**Proteome of Marvinbryantia formatexigens DSM 14469 grown alone on fructose (1 to 372 of 1488)**

Marvinbryantia formatexigens is a human gut bacterium of the Lachnospiraceae, named for its dependence on formate for growth. It was grown anaerobically as a single strain in YCFA medium with fructose. Whole-cell protein from the pellet was measured by gel-based label-free mass spectrometry.

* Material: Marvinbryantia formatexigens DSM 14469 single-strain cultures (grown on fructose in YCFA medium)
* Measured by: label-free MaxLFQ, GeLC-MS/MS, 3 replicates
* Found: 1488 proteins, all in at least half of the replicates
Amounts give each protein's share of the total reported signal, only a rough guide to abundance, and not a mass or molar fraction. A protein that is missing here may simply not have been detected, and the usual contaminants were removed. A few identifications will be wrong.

1. EET59266.1 (glyceraldehyde-3-phosphate dehydrogenase, type I): 4.2%
2. EET58967.1 (translation elongation factor Tu): 2.5%
3. EET60791.1 (sugar ABC transporter, periplasmic sugar-binding protein): 1.9%
4. EET61665.1 (L-lactate dehydrogenase): 1.8%
5. EET62137.1 (fructose-1,6-bisphosphate aldolase, class II): 1.6%
6. EET59354.1 (phosphoenolpyruvate carboxykinase (ATP)): 1.4%
7. EET60109.1 (ribosomal protein S3): 1.3%
8. EET58102.1 (hypothetical protein BRYFOR_09948): 1.2%
9. EET62633.1 (hypothetical protein BRYFOR_05668): 0.94%, detected in 2 of 3
10. EET60622.1 (ribosomal protein S9): 0.94%
11. EET58162.1 (putative ribosomal protein S1): 0.93%
12. EET61656.1 (FAD binding domain protein): 0.8%
13. EET58229.1 (basic membrane protein): 0.66%
14. EET61950.1 (translation elongation factor Ts): 0.66%
15. EET59268.1 (triose-phosphate isomerase): 0.63%
16. EET59573.1 (Rubrerythrin): 0.6%
17. EET59267.1 (phosphoglycerate kinase): 0.6%
18. EET58969.1 (ribosomal protein S7): 0.59%
19. EET58470.1 (ABC transporter, ATP-binding protein): 0.59%
20. EET60623.1 (ribosomal protein L13): 0.57%
21. EET61671.1 (pterin binding enzyme): 0.56%
22. EET62624.1 (ABC transporter, solute-binding protein): 0.56%
23. EET60104.1 (50S ribosomal protein L4): 0.56%
24. EET61258.1 (pyruvate synthase): 0.54%
25. EET62364.1 (chaperonin GroEL): 0.53%
26. EET61655.1 (hydrolyase, tartrate alpha subunit/fumarate domain protein, Fe-S type): 0.53%
27. EET59516.1 (ribosomal subunit interface protein): 0.52%
28. EET61654.1 (hydrolyase, tartrate beta subunit/fumarate domain protein, Fe-S type): 0.52%
29. EET60122.1 (ribosomal protein L15): 0.52%
30. EET62789.1 (ABC transporter, solute-binding protein): 0.51%
31. EET60015.1 (Phosphofructokinase): 0.51%
32. EET62754.1 (cobalt chelatase (CbiK)): 0.49%
33. EET60018.1 (ribosomal protein L10): 0.46%
34. EET58978.1 (30S ribosomal protein S13): 0.46%
35. EET61714.1 (phosphate acetyltransferase): 0.46%
36. EET61657.1 (2Fe-2S iron-sulfur cluster binding domain protein): 0.46%
37. EET59606.1 (receptor family ligand-binding protein): 0.45%
38. EET60629.1 (formate--tetrahydrofolate ligase): 0.44%
39. EET60118.1 (ribosomal protein L6): 0.44%
40. EET58101.1 (hypothetical protein BRYFOR_09947): 0.44%
41. EET61196.1 (galactose/glucose-binding lipoprotein): 0.44%
42. EET58657.1 (NLPA lipoprotein): 0.43%
43. EET58651.1 (sugar-binding domain protein): 0.4%
44. EET60019.1 (ribosomal protein L7/L12): 0.4%
45. EET60930.1 (hemerythrin HHE cation binding domain protein): 0.4%
46. EET58678.1 (trigger factor): 0.4%
47. EET60715.1 (ethanolamine ammonia-lyase, large subunit): 0.4%
48. EET59932.1 (ribosomal protein L1): 0.39%
49. EET60102.1 (ribosomal protein S10): 0.39%
50. EET61442.1 (ABC transporter, substrate-binding protein, family 5): 0.38%
51. EET62688.1 (glucose-6-phosphate isomerase): 0.38%
52. EET61695.1 (ribosomal protein L19): 0.38%
53. EET60709.1 (BMC domain protein): 0.37%
54. EET62612.1 (cold-shock DNA-binding domain protein): 0.37%
55. EET60105.1 (ribosomal protein L23): 0.35%
56. EET58679.1 (ATP-dependent Clp endopeptidase, proteolytic subunit ClpP): 0.35%
57. EET60114.1 (ribosomal protein L24): 0.35%
58. EET59313.1 (2,3-bisphosphoglycerate-independent phosphoglycerate mutase): 0.35%
59. EET60120.1 (ribosomal protein S5): 0.35%
60. EET58428.1 (ribosomal protein L21): 0.35%
61. EET60556.1 (DNA-binding protein HU): 0.34%
62. EET62363.1 (co-chaperonin GroES): 0.33%
63. EET62078.1 (hypothetical protein BRYFOR_05741): 0.33%
64. EET59724.1 (phosphate/phosphite/phosphonate ABC transporter, periplasmic binding protein): 0.33%
65. EET62834.1 (methylenetetrahydrofolate reductase (NAD(P)H)): 0.32%
66. EET61659.1 (hypothetical protein BRYFOR_06342): 0.32%
67. EET58803.1 (ribosome recycling factor): 0.32%
68. EET61663.1 (hypothetical protein BRYFOR_06346): 0.31%
69. EET58973.1 (ribosomal protein L17): 0.31%
70. EET60103.1 (50S ribosomal protein L3): 0.31%
71. EET61658.1 (oxidoreductase NAD-binding domain protein): 0.31%
72. EET60115.1 (ribosomal protein L5): 0.3%
73. EET59397.1 (ketol-acid reductoisomerase): 0.3%
74. EET59931.1 (ribosomal protein L11): 0.29%
75. EET58215.1 (branched-chain-amino-acid transaminase): 0.28%
76. EET60072.1 (UDP-glucose 4-epimerase): 0.28%
77. EET58929.1 (hypothetical protein BRYFOR_09035): 0.28%
78. EET62158.1 (S1 RNA binding domain protein): 0.28%
79. EET60192.1 (chaperone protein DnaK): 0.27%
80. EET60113.1 (ribosomal protein L14): 0.27%
81. EET58217.1 (Glu/Leu/Phe/Val dehydrogenase, dimerization domain protein): 0.26%
82. EET58197.1 (carboxyl transferase domain protein): 0.26%
83. EET61660.1 (4Fe-4S binding domain protein): 0.25%
84. EET60106.1 (ribosomal protein L2): 0.25%
85. EET62963.1 (trigger factor): 0.25%
86. EET62672.1 (3-oxoacyl-[acyl-carrier-protein] reductase): 0.24%
87. EET61661.1 (Methyl-viologen-reducing hydrogenase, delta subunit): 0.24%
88. EET58976.1 (ribosomal protein S4): 0.24%
89. EET61666.1 (tetrahydrofolate dehydrogenase/cyclohydrolase, NAD(P)-binding domain protein): 0.24%
90. EET58389.1 (ABC transporter, substrate-binding protein, family 3): 0.23%
91. EET61468.1 (methylglyoxal synthase): 0.23%
92. EET60119.1 (ribosomal protein L18): 0.23%
93. EET60245.1 (putative translation elongation factor G): 0.23%
94. EET61949.1 (ribosomal protein S2): 0.22%
95. EET61060.1 (hypothetical protein BRYFOR_07128): 0.22%
96. EET58235.1 (translation elongation factor P): 0.22%
97. EET58975.1 (DNA-directed RNA polymerase, alpha subunit): 0.21%
98. EET62203.1 (ABC transporter, substrate-binding protein, family 5): 0.21%
99. EET62599.1 (ATP synthase F1, beta subunit): 0.21%
100. EET61547.1 (AICARFT/IMPCHase bienzyme): 0.21%
101. EET60111.1 (ribosomal protein L29): 0.21%
102. EET60117.1 (ribosomal protein S8): 0.2%
103. EET59959.1 (hypothetical protein BRYFOR_08083): 0.2%
104. EET58309.1 (hypothetical protein BRYFOR_09750): 0.2%
105. EET61662.1 (4Fe-4S binding domain protein): 0.2%
106. EET62362.1 (GTP-sensing transcriptional pleiotropic repressor CodY): 0.2%
107. EET60909.1 (trypsin): 0.2%
108. EET61546.1 (IMP cyclohydrolase-like protein): 0.2%
109. EET58157.1 (conserved carboxylase domain protein): 0.2%
110. EET60713.1 (BMC domain protein): 0.2%
111. EET62068.1 (cell wall-binding repeat protein): 0.19%
112. EET58426.1 (ribosomal protein L27): 0.19%
113. EET61927.1 (ribosomal protein L20): 0.19%
114. EET60108.1 (ribosomal protein L22): 0.19%
115. EET60933.1 (aspartate-semialdehyde dehydrogenase): 0.19%
116. EET58968.1 (translation elongation factor G): 0.19%
117. EET60110.1 (ribosomal protein L16): 0.18%
118. EET59595.1 (phosphorylase, glycogen/starch/alpha-glucan family): 0.18%
119. EET60107.1 (ribosomal protein S19): 0.18%
120. EET60710.1 (BMC domain protein): 0.18%
121. EET60714.1 (ethanolamine ammonia-lyase, light subunit): 0.18%
122. EET58474.1 (site-specific recombinase, phage integrase family): 0.18%
123. EET60112.1 (30S ribosomal protein S17): 0.18%
124. EET59382.1 (aldose 1-epimerase): 0.17%
125. EET61609.1 (glutamate synthase (NADPH), homotetrameric): 0.17%
126. EET60699.1 (ethanolamine utilization protein EutQ): 0.17%
127. EET60219.1 (response regulator receiver domain protein): 0.17%
128. EET59591.1 (hypothetical protein BRYFOR_08449): 0.17%
129. EET61664.1 (cysteine-rich domain protein): 0.16%
130. EET58569.1 (ABC transporter, substrate-binding protein, family 3): 0.16%
131. EET59896.1 (hypothetical protein BRYFOR_08019): 0.16%
132. EET60211.1 (argininosuccinate synthase): 0.16%
133. EET61452.1 (hypothetical protein BRYFOR_06627): 0.16%
134. EET59158.1 (hypothetical protein BRYFOR_08872): 0.16%
135. EET60790.1 (ABC transporter, ATP-binding protein): 0.16%
136. EET61713.1 (acetate kinase): 0.15%
137. EET61188.1 (phosphoribosylaminoimidazolesuccinocarboxamide synthase): 0.15%
138. EET62669.1 (acyl carrier protein): 0.15%
139. EET60121.1 (ribosomal protein L30): 0.15%
140. EET61615.1 (DNA-binding regulatory protein, YebC/PmpR family): 0.15%
141. EET58420.1 (Transketolase, pyridine binding domain protein): 0.15%
142. EET58499.1 (hypothetical protein BRYFOR_09506): 0.15%
143. EET61572.1 (hypothetical protein BRYFOR_06255): 0.14%
144. EET61104.1 (hypothetical protein BRYFOR_06748): 0.14%
145. EET61610.1 (ferredoxin--NADP+ reductase, subunit alpha): 0.14%
146. EET58896.1 (R3H domain protein): 0.14%
147. EET58401.1 (single-strand binding family protein): 0.14%
148. EET59161.1 (hypothetical protein BRYFOR_08875): 0.14%
149. EET58977.1 (30S ribosomal protein S11): 0.14%
150. EET61395.1 (ferritin-like protein): 0.13%
151. EET59189.1 (4Fe-4S binding domain protein): 0.13%
152. EET58207.1 (ribosomal protein S15): 0.13%
153. EET61700.1 (ribosomal protein S16): 0.13%
154. EET59399.1 (acetolactate synthase, small subunit): 0.13%
155. EET58419.1 (Transketolase, thiamine diphosphate binding domain protein): 0.13%
156. EET59930.1 (transcription termination/antitermination factor NusG): 0.13%
157. EET59892.1 (phosphoribosylaminoimidazole carboxylase, catalytic subunit): 0.13%
158. EET60660.1 (dTDP-glucose 4,6-dehydratase): 0.13%
159. EET61925.1 (translation initiation factor IF-3): 0.12%
160. EET58402.1 (ribosomal protein S18): 0.12%
161. EET58195.1 (dihydrolipoamide acetyltransferase domain protein, partial): 0.12%
162. EET60124.1 (adenylate kinase): 0.12%
163. EET62602.1 (ATP synthase F1, delta subunit): 0.12%
164. EET60303.1 (hypothetical protein BRYFOR_07499): 0.12%
165. EET58655.1 (peptidyl-prolyl cis-trans isomerase, cyclophilin-type): 0.12%
166. EET58400.1 (ribosomal protein S6): 0.12%
167. EET62771.1 (ribosomal protein L9): 0.12%
168. EET59782.1 (diaminopimelate dehydrogenase): 0.12%
169. EET62600.1 (ATP synthase F1, gamma subunit): 0.11%
170. EET62644.1 (ABC transporter, solute-binding protein): 0.11%
171. EET61696.1 (hypothetical protein BRYFOR_06379): 0.11%
172. EET61235.1 (HflC protein): 0.11%
173. EET61221.1 (ABC transporter, solute-binding protein): 0.11%
174. EET62219.1 (dihydrodipicolinate synthase): 0.11%
175. EET62674.1 (putative acetyl-CoA carboxylase, biotin carboxyl carrier protein): 0.11%
176. EET59925.1 (rubredoxin): 0.11%
177. EET59613.1 (pyrimidine-nucleoside phosphorylase): 0.11%
178. EET59899.1 (hypothetical protein BRYFOR_08022): 0.11%
179. EET61878.1 (hypothetical protein BRYFOR_06070): 0.11%
180. EET58887.1 (serine--tRNA ligase): 0.11%
181. EET62019.1 (malic enzyme, NAD binding domain protein): 0.1%
182. EET62521.1 (hypothetical protein BRYFOR_05556): 0.1%
183. EET60193.1 (chaperone protein DnaJ): 0.1%
184. EET61596.1 (hypothetical protein BRYFOR_06279): 0.1%
185. EET62832.1 (electron transport complex, RnfABCDGE type, C subunit): 0.1%
186. EET58970.1 (ribosomal protein S12): 0.1%
187. EET58211.1 (DHHA1 domain protein): 0.1%
188. EET59876.1 (orotidine 5'-phosphate decarboxylase): 0.1%
189. EET62677.1 (acetyl-CoA carboxylase, carboxyl transferase, beta subunit): 0.098%
190. EET59614.1 (deoxyribose-phosphate aldolase): 0.094%
191. EET60937.1 (bacterial transferase hexapeptide repeat protein): 0.094%
192. EET58798.1 (2-dehydro-3-deoxyphosphogluconate aldolase/4-hydroxy-2-oxoglutarate aldolase): 0.093%
193. EET62797.1 (citrate (Si)-synthase): 0.093%
194. EET62670.1 (putative enoyl-[acyl-carrier-protein] reductase II): 0.093%
195. EET60862.1 (hypothetical protein BRYFOR_07325): 0.091%
196. EET59963.1 (ABC transporter, substrate-binding protein, family 5): 0.09%
197. EET60643.1 (RNA polymerase sigma factor RpoD): 0.09%
198. EET58206.1 (polyribonucleotide nucleotidyltransferase): 0.09%
199. EET58220.1 (ribosomal protein S21): 0.089%
200. EET62889.1 (hypothetical protein BRYFOR_05240): 0.089%
201. EET62518.1 (response regulator receiver domain protein): 0.088%
202. EET61667.1 (Formiminotransferase-cyclodeaminase): 0.087%
203. EET61028.1 (cysteine synthase A): 0.087%
204. EET60711.1 (acetaldehyde dehydrogenase (acetylating)): 0.087%
205. EET58517.1 (tyrosine--tRNA ligase): 0.086%
206. EET61782.1 (hypothetical protein BRYFOR_05974): 0.084%
207. EET61014.1 (phosphoserine transaminase): 0.083%
208. EET61097.1 (CobW/P47K family protein): 0.083%
209. EET62667.1 (RNA polymerase factor sigma-70): 0.083%
210. EET59394.1 (3-isopropylmalate dehydratase, small subunit): 0.081%
211. EET62520.1 (hypothetical protein BRYFOR_05555): 0.08%
212. EET62673.1 (beta-ketoacyl-acyl-carrier-protein synthase II): 0.08%
213. EET59807.1 (YqeY-like protein): 0.079%
214. EET60968.1 (dipeptidase PepV): 0.079%
215. EET61745.1 (hypothetical protein BRYFOR_06428): 0.079%
216. EET61946.1 (ABC transporter, ATP-binding protein): 0.079%
217. EET58196.1 (sodium pump decarboxylase, gamma subunit): 0.079%
218. EET61852.1 (adenylosuccinate synthase): 0.079%
219. EET58938.1 (hypothetical protein BRYFOR_09044): 0.078%
220. EET62315.1 (putative leucine--tRNA ligase): 0.078%
221. EET60005.1 (hypothetical protein BRYFOR_08129): 0.078%
222. EET60708.1 (putative ATP:cob(I)alamin adenosyltransferase): 0.078%
223. EET60191.1 (co-chaperone GrpE): 0.077%
224. EET61621.1 (aspartate kinase): 0.077%
225. EET58256.1 (glucose-1-phosphate adenylyltransferase, GlgD subunit): 0.077%
226. EET61012.1 (acetolactate synthase, large subunit, biosynthetic type): 0.077%
227. EET60949.1 (RecA protein): 0.076%
228. EET59386.1 (threonine synthase): 0.076%
229. EET59384.1 (citrate (Si)-synthase): 0.076%
230. EET60673.1 (MTA/SAH nucleosidase): 0.076%
231. EET61015.1 (4-phosphoerythronate dehydrogenase): 0.075%
232. EET58624.1 (putative transcription termination factor NusA): 0.075%
233. EET60598.1 (putative rod shape-determining protein Mbl): 0.074%
234. EET62888.1 (SH3 domain protein): 0.073%
235. EET61883.1 (Tat pathway signal sequence domain protein): 0.073%
236. EET58448.1 (glycogen/starch synthase, ADP-glucose type): 0.073%
237. EET59599.1 (ribose-5-phosphate isomerase B): 0.072%
238. EET59314.1 (homoserine dehydrogenase): 0.072%
239. EET59256.1 (glycogen/starch synthase, ADP-glucose type): 0.072%
240. EET59003.1 (rubredoxin): 0.071%
241. EET62603.1 (ATP synthase F0, B subunit): 0.071%
242. EET59689.1 (histidine triad domain protein): 0.071%
243. EET61672.1 (CO dehydrogenase/acetyl-CoA synthase delta subunit): 0.071%
244. EET60588.1 (hypothetical protein BRYFOR_07406): 0.071%
245. EET60176.1 (ribosomal protein S20): 0.071%
246. EET60657.1 (dTDP-4-dehydrorhamnose 3,5-epimerase): 0.07%
247. EET60069.1 (cell division protein FtsZ): 0.07%
248. EET61686.1 (ribosome biogenesis GTPase Der): 0.069%
249. EET62671.1 ([acyl-carrier-protein] S-malonyltransferase): 0.069%
250. EET61917.1 (threonine--tRNA ligase): 0.069%
251. EET61119.1 (6-phosphofructokinase): 0.069%
252. EET61440.1 (nucleotide-binding protein): 0.069%
253. EET60964.1 (hypothetical protein BRYFOR_07031): 0.068%
254. EET62893.1 (aminopeptidase I zinc metalloprotease (M18)): 0.067%
255. EET58523.1 (phosphoribulokinase/uridine kinase family protein): 0.067%
256. EET62533.1 (carbamate kinase): 0.066%
257. EET58236.1 (Creatinase): 0.066%
258. EET59263.1 (Fe-S iron-sulfur cluster assembly protein, NifU family): 0.066%
259. EET61126.1 (ornithine carbamoyltransferase): 0.066%
260. EET62676.1 (acetyl-CoA carboxylase, biotin carboxylase subunit): 0.066%
261. EET59400.1 (CBS domain protein): 0.065%
262. EET61234.1 (HflK protein): 0.065%
263. EET61942.1 (histidine--tRNA ligase): 0.065%
264. EET59791.1 (carbohydrate kinase, FGGY family protein): 0.065%
265. EET60836.1 (putative chlorophyll synthesis pathway protein BchC): 0.065%
266. EET62910.1 (hypothetical protein BRYFOR_05261): 0.064%
267. EET60014.1 (glycine--tRNA ligase): 0.064%
268. EET60021.1 (purine nucleoside phosphorylase): 0.063%
269. EET60661.1 (dTDP-4-dehydrorhamnose reductase): 0.063%
270. EET59405.1 (hypothetical protein BRYFOR_08720): 0.063%
271. EET58415.1 (Phosphofructokinase): 0.063%
272. EET58257.1 (glucose-1-phosphate adenylyltransferase): 0.063%
273. EET61125.1 (hypothetical protein BRYFOR_06770): 0.063%
274. EET60969.1 (hypothetical protein BRYFOR_07036): 0.063%
275. EET58477.1 (putative esterase): 0.062%
276. EET59558.1 (toxic anion resistance protein TelA): 0.062%
277. EET60719.1 (alcohol dehydrogenase, iron-dependent): 0.062%
278. EET62675.1 (beta-hydroxyacyl-(acyl-carrier-protein) dehydratase FabZ): 0.062%
279. EET61677.1 (CobQ/CobB/MinD/ParA nucleotide binding domain protein): 0.062%
280. EET61009.1 (preprotein translocase, YajC subunit): 0.062%
281. EET60953.1 (oxidoreductase, NAD-binding domain protein): 0.061%
282. EET62846.1 (ABC transporter, solute-binding protein): 0.06%
283. EET59615.1 (NlpC/P60 family protein): 0.06%
284. EET62369.1 (putative IMP dehydrogenase): 0.059%
285. EET58271.1 (phosphoglucosamine mutase, partial): 0.059%
286. EET59895.1 (phosphoribosylamine--glycine ligase): 0.059%
287. EET59552.1 (hypothetical protein BRYFOR_08408): 0.059%
288. EET61445.1 (ABC transporter, ATP-binding protein): 0.058%
289. EET61031.1 (cell wall-binding repeat protein): 0.058%
290. EET62601.1 (ATP synthase F1, alpha subunit): 0.058%
291. EET59943.1 (Hsp20/alpha crystallin family protein): 0.058%
292. EET59756.1 (polyamine ABC transporter, ATP-binding protein): 0.058%
293. EET58520.1 (alanine--tRNA ligase): 0.058%
294. EET62165.1 (methionine adenosyltransferase): 0.057%
295. EET61582.1 (cell shape determining protein, MreB/Mrl family): 0.057%
296. EET60071.1 (hypothetical protein BRYFOR_07922): 0.056%
297. EET62080.1 (thioredoxin): 0.056%
298. EET59512.1 (hypothetical protein BRYFOR_08604): 0.056%
299. EET60746.1 (glycosyl hydrolase family 3 N-terminal domain protein): 0.055%
300. EET58155.1 (Biotin-requiring enzyme, partial): 0.055%
301. EET62819.1 (mannitol dehydrogenase domain protein): 0.054%
302. EET60705.1 (hypothetical protein BRYFOR_07167): 0.054%
303. EET58639.1 (glycine hydroxymethyltransferase): 0.054%
304. EET61673.1 (corrinoid/iron-sulfur protein small subunit): 0.054%
305. EET61052.1 (DAK2 domain fusion protein YloV): 0.054%
306. EET59508.1 (homoserine dehydrogenase): 0.053%
307. EET61704.1 (signal recognition particle-docking protein FtsY): 0.053%
308. EET61623.1 (isocitrate dehydrogenase, NADP-dependent): 0.051%
309. EET62150.1 (hypothetical protein BRYFOR_05814): 0.051%
310. EET60042.1 (peptide deformylase): 0.051%
311. EET61131.1 (putative lysine--tRNA ligase): 0.051%
312. EET59171.1 (redoxin family protein): 0.05%
313. EET61130.1 (transcription elongation factor GreA): 0.05%
314. EET62234.1 (hypothetical protein BRYFOR_05898): 0.05%
315. EET61703.1 (threonine ammonia-lyase): 0.05%
316. EET61937.1 (adenine phosphoribosyltransferase): 0.049%
317. EET59395.1 (3-isopropylmalate dehydratase, large subunit): 0.049%
318. EET61684.1 (glycerol-3-phosphate dehydrogenase): 0.049%
319. EET60188.1 (CHAP domain protein): 0.049%
320. EET59955.1 (methyltransferase domain protein): 0.049%
321. EET58479.1 (putative phosphoribosylamine--glycine ligase): 0.049%
322. EET62922.1 (UDP-N-acetylmuramate--L-alanine ligase): 0.048%
323. EET60083.1 (aspartate--tRNA ligase): 0.048%
324. EET62924.1 (glucose-1-phosphate adenylyltransferase): 0.047%
325. EET61539.1 (iojap-like protein): 0.047%
326. EET62632.1 (transcriptional regulator, LacI family): 0.047%
327. EET60821.1 (hypothetical protein BRYFOR_07284): 0.046%
328. EET59286.1 (ABC transporter, substrate-binding protein, family 3): 0.046%
329. EET61771.1 (DNA-directed RNA polymerase, omega subunit): 0.046%
330. EET60610.1 (putative UTP--hexose-1-phosphate uridylyltransferase): 0.046%
331. EET58943.1 (hypothetical protein BRYFOR_09049): 0.045%
332. EET58802.1 (UMP kinase): 0.045%
333. EET60707.1 (propanediol utilization protein PduL): 0.044%
334. EET61758.1 (hypothetical protein BRYFOR_06442): 0.044%
335. EET62765.1 (hypothetical protein BRYFOR_05116): 0.044%
336. EET60747.1 (putative RepA leader peptide Tap): 0.044%
337. EET61710.1 (ribosomal protein L32): 0.044%
338. EET59893.1 (phosphoribosylformylglycinamidine cyclo-ligase): 0.044%
339. EET59594.1 (isoleucine--tRNA ligase): 0.044%
340. EET61026.1 (tryptophan--tRNA ligase): 0.044%
341. EET58240.1 (4-hydroxy-3-methylbut-2-en-1-yl diphosphate synthase): 0.043%
342. EET59514.1 (preprotein translocase, SecA subunit): 0.043%
343. EET60932.1 (argininosuccinate lyase): 0.043%
344. EET58454.1 (phosphoribosyl-ATP diphosphatase): 0.043%
345. EET59609.1 (ABC transporter, ATP-binding protein): 0.043%
346. EET59992.1 (AMP-binding enzyme): 0.042%
347. EET58109.1 (glutamine-fructose-6-phosphate transaminase (isomerizing)): 0.042%
348. EET62059.1 (hypothetical protein BRYFOR_05722): 0.042%
349. EET61010.1 (3-isopropylmalate dehydrogenase): 0.042%
350. EET62678.1 (acetyl-CoA carboxylase, carboxyl transferase, alpha subunit): 0.042%
351. EET60033.1 (DNA-directed RNA polymerase, beta subunit): 0.042%
352. EET59775.1 (cysteine--tRNA ligase): 0.042%
353. EET59387.1 (kinase, PfkB family): 0.042%
354. EET58815.1 (ABC transporter, ATP-binding protein): 0.042%
355. EET61620.1 (CoA binding domain protein): 0.041%
356. EET62322.1 (peptide chain release factor 1): 0.041%
357. EET62345.1 (cobalt chelatase): 0.041%
358. EET59262.1 (cysteine desulfurase NifS): 0.041%
359. EET60861.1 (aconitase domain protein): 0.041%
360. EET60545.1 (hypothetical protein BRYFOR_07362): 0.041%
361. EET58554.1 (GTP cyclohydrolase I): 0.041%
362. EET60829.1 (periplasmic binding protein): 0.041%
363. EET61674.1 (CO dehydrogenase/CO-methylating acetyl-CoA synthase complex, beta subunit): 0.041%
364. EET58292.1 (aspartate--ammonia ligase): 0.041%
365. EET62820.1 (kinase, PfkB family): 0.041%
366. EET60075.1 (ROK family protein): 0.04%
367. EET58513.1 (3-deoxy-7-phosphoheptulonate synthase): 0.04%
368. EET60228.1 (pantothenate kinase, type III): 0.04%
369. EET59159.1 (D-ala D-ala ligase N-terminal domain protein): 0.04%
370. EET61939.1 (metallo-beta-lactamase domain protein): 0.04%
371. EET62786.1 (hydrolase, alpha/beta domain protein): 0.04%
372. EET60921.1 (4-phosphoerythronate dehydrogenase): 0.04%

Glycolytic enzymes, L-lactate dehydrogenase and several sugar-binding ABC transporter proteins are among the most abundant. Formate--tetrahydrofolate ligase, which brings formate into one-carbon metabolism, is prominent, as are the two subunits of a fumarate hydratase-type hydrolyase.